## wrt-1 – Warthog protein 1, Caenorhabditis elegans

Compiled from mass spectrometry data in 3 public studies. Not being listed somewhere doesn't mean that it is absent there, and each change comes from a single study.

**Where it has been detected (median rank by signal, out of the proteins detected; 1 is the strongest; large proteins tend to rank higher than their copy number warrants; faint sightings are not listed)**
L4 larva — #2200 of 6000 (1 study)
young adult — #3100 of 4900 (1 study)

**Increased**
whole Caenorhabditis elegans worms; ufd-3 mutant vs wild type: 2.9-fold (n=3)